# Acaa2 (3-ketoacyl-CoA thiolase, mitochondrial), Rattus norvegicus

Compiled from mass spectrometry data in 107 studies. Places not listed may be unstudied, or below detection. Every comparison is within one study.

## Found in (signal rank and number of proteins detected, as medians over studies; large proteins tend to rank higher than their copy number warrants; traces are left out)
  left ventricle  #25 of 5400 (1 study)
  heart ventricle  #25 of 2100 (1 study)
  right ventricle  #31 of 3200 (2 studies, 28 to 34)
  liver  #34 of 3300 (13 studies, middle half 21 to 40)
  heart  #42 of 2100 (14 studies, middle half 35 to 51)
  primary hepatocytes  #50 of 2200 (1 study)
  heart left ventricle  #64 of 3000 (6 studies, 25 to 100)
  kidney  #88 of 4000 (6 studies, 44 to 160)
  ovary  #69 of 2400 (1 study)
  right atrium  #110 of 5700 (1 study)
  left atrium  #110 of 5600 (1 study)
  Sertoli cells  #100 of 4400 (1 study)
  kidney tubules  #140 of 5900 (1 study)
  liver microtissues  #55 of 880 (1 study)
  testis  #100 of 3000 (4 studies, 59 to 220)
  muscle  #110 of 1400 (1 study)
  skeletal muscle  #150 of 2600 (2 studies)
  colon  #140 of 1800 (1 study)
  glomerulus  #250 of 6200 (1 study)
  cardiomyocytes  #210 of 3500 (4 studies, 50 to 370)
  thymus  #220 of 3800 (1 study)
  plantaris muscle  #120 of 1100 (1 study)
  cerebellar white matter  #270 of 4900 (1 study)
  atrial cardiomyocytes  #260 of 4400 (1 study)
  lung  #330 of 5100 (3 studies, 260 to 550)
  cochlea  #250 of 2000 (1 study)
  gastrocnemius muscle  #120 of 400 (1 study)
  cardiomyocyte-neuron co-culture  #290 of 2500 (1 study)
  cerebellum molecular layer  #440 of 5100 (1 study)
  neurointermediate lobe of pituitary  #590 of 7400 (2 studies, 410 to 760)
  prostate  #430 of 3900 (1 study)
  INS-1E cells  #560 of 6300 (2 studies, 400 to 720)
  cultured neuronal cells  #580 of 6300 (1 study)
  NR8383 macrophages  #280 of 1300 (1 study)
  submandibular gland  #540 of 4700 (1 study)
  trigeminal ganglion  #580 of 4800 (1 study)
  tibialis anterior muscle  #230 of 640 (1 study)
  NR8383 cells  #570 of 3700 (2 studies, 330 to 800)
  spermatocytes  #650 of 4300 (1 study)
  spinal cord  #820 of 5500 (4 studies, 600 to 1200)
  medial amygdala  #800 of 4500 (1 study)
  primitive heart tube  #1000 of 7100 (1 study)
  INS-1 cells  #890 of 5000 (1 study)
  bone marrow mesenchymal stromal cells  #1100 of 7300 (1 study)
  INS-1 832/13 cells  #720 of 3200 (1 study)
  spleen  #670 of 2600 (1 study)
  cortical neurons  #970 of 4700 (1 study)
  ependymal cells  #510 of 1100 (1 study)
  spinal dorsal horn  #660 of 1700 (1 study)
  nucleus accumbens  #1200 of 5900 (2 studies, 1200 to 1300)
  frontal cortex  #1300 of 5800 (2 studies, 1200 to 1500)
  spermatids  #1200 of 4200 (1 study)
  visual cortex  #810 of 1900 (1 study)
  heart primordium  #1600 of 7200 (1 study)
  hippocampus  #1300 of 4600 (8 studies, middle half 1100 to 1700)
  cerebrospinal fluid  #610 of 990 (1 study)
  RCS cells  #1200 of 3400 (1 study)
  medial prefrontal cortex  #1400 of 4500 (1 study)
  cerebral cortex  #1300 of 3900 (1 study)
  neocortex  #1400 of 3300 (1 study)
  cardiac fibroblasts  #1300 of 2800 (1 study)
  lateral septum  #1500 of 3800 (1 study)
  brain  #1500 of 3000 (8 studies, middle half 1100 to 1700)
  PC12 cells  #1800 of 3700 (2 studies, 1800 to 1900)

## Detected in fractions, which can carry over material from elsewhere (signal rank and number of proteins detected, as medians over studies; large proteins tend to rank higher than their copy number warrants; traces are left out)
  right ventricle, mitochondria  #32 of 2500 (1 study)
  adrenal cortex, extracellular matrix  #20 of 170 (1 study)
  heart, mitochondria  #44 of 790 (1 study)
  INS-1E cells, membranes  #260 of 9300 (1 study)
  kidney, mitochondria  #84 of 810 (1 study)
  cardiomyocytes, membranes and myofilaments  #140 of 1500 (1 study)
  liver, microsomes  #330 of 5400 (1 study)
  frontal cortex, synaptosomes  #1000 of 6700 (1 study)
  INS-1E cells, nucleus  #1900 of 9300 (1 study)

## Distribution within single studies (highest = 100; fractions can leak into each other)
  left ventricle 100, right ventricle 98, right atrium 23, left atrium 20
  heart 100, liver 80, skeletal muscle 23, kidney 22, down to brain 1
  kidney 100, skeletal muscle 44, testis 37, lung 14
  liver 100, kidney 41, testis 19, brain 4
  fractions of INS-1E cells: membranes 100, whole 33, nucleus 12, cytoplasm 1

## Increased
  right brain hemisphere of postnatal day 7 Wistar rat pups; hypoxia-ischemia with placebo vs sham surgery: 1.6-fold (n=12)
  membrane-enriched fraction of rat L6 myoblast cell line differentiated into myotubes; 7-day myotubes vs undifferentiated myoblasts: 1.9-fold (n=3)

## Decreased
  angiotumoroids of primary rat breast tumor cells co-cultured with adipose-derived microvascular fragments in low-attachment culture vs spheroids of primary rat breast tumor cells grown in low-attachment culture; angiotumoroid (tumor cells plus microvascular fragments) vs tumor cell spheroid: 1.6-fold (n=4)
  angiotumoroids of primary rat breast tumor cells co-cultured with adipose-derived microvascular fragments in low-attachment culture vs spheroids of rat adipose-derived microvascular fragments grown in low-attachment culture; angiotumoroid (tumor cells plus microvascular fragments) vs microvascular fragment spheroid: 2-fold (n=4)
  heart tissue of rats; myocardial infarction vs sham operation, 15 days after operation: 2-fold (n=3)
  heart tissue of rats; 15 days vs day of myocardial infarction, untreated: 1.7-fold (n=3)

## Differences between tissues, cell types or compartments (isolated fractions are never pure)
  decellularized extracellular matrix from adult Sprague-Dawley rat adrenal cortex; outer fraction vs inner fraction: 1.7-fold lower (n=6)
  Rattus norvegicus; brain vs liver: 26-fold lower (n=3)
  Rattus norvegicus; cardiac fibroblasts vs cardiomyocytes: 6.8-fold lower (n=3)
  Rattus norvegicus INS-1E cells; cytoplasm vs total lysate: 29-fold lower (n=3)
  Rattus norvegicus INS-1E cells; membrane fraction vs total lysate: 2.5-fold higher (n=3)
  Rattus norvegicus INS-1E cells; nucleus vs total lysate: 3-fold lower (n=3)
  Rattus norvegicus; kidney vs lung: 7.5-fold higher (n=8, technical repeats)
  Rattus norvegicus; kidney vs liver: 2.5-fold lower (n=3)
  Rattus norvegicus; tubules vs glomeruli, after ex vivo perifusion: 2.4-fold higher (n=3)
  heart tissue of rats; left atrium vs left ventricle: 5-fold lower (n=3)
  Rattus norvegicus; liver vs brain: 70-fold higher (n=8, technical repeats)
  Rattus norvegicus; lung vs kidney: 7.7-fold lower (n=4)
  Rattus norvegicus; skeletal muscle vs liver, both fresh frozen: 1.7-fold lower (n=4)
  heart tissue of rats; right atrium vs right ventricle: 4.3-fold lower (n=3)
  Rattus norvegicus; skeletal muscle vs heart: 3.7-fold lower (n=8, technical repeats)
  Rattus norvegicus; leg muscle vs kidney: 2-fold lower (n=4)
  Rattus norvegicus; testis vs liver, both fresh frozen: 3.8-fold lower (n=4)
  Rattus norvegicus; testis vs kidney: 2.6-fold lower (n=4)